## Ferritin light chain 1-like (LOC102549852), Rattus norvegicus

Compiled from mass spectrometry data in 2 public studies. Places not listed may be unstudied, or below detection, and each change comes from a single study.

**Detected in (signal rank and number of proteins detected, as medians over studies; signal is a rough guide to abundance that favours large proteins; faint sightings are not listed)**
kidney	no. 2400 of 5100 (1 study)

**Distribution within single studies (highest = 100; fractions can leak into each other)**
microvascular fragment spheroids 100, angiotumoroids 17, tumor cell spheroids 14

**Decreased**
angiotumoroid (tumor cells plus microvascular fragments) vs microvascular fragment spheroid — angiotumoroids of primary rat breast tumor cells co-cultured with adipose-derived microvascular fragments in low-attachment culture vs spheroids of rat adipose-derived microvascular fragments grown in low-attachment culture — 5.5x (n=4)